# Glycine max PCI domain-containing protein (LOC100817016)

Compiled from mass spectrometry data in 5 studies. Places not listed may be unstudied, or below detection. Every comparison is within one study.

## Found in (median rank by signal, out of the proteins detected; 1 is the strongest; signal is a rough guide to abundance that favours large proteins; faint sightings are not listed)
* root — #580 of 5500 (1 study)
* radicle — #720 of 3100 (1 study)
* leaf — #1300 of 7200 (1 study)
* alternative protein food — #1800 of 4300 (1 study)
* seed — #1700 of 3500 (1 study)